Title: Plasmodium berghei PBANKA_1308600 fructose-bisphosphate aldolase 2

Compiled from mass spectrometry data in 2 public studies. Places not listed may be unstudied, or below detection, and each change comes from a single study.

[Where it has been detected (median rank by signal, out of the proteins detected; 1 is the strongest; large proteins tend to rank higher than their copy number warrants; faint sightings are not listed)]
• zygotes  no. 6 of 1200 (1 study)
• salivary gland (Anopheles gambiae with Plasmodium berghei)  no. 380 of 3000 (1 study)

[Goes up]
• salivary glands of adult female Anopheles gambiae mosquitoes | Plasmodium berghei infection vs uninfected | quantified only in P. berghei infected (n=3)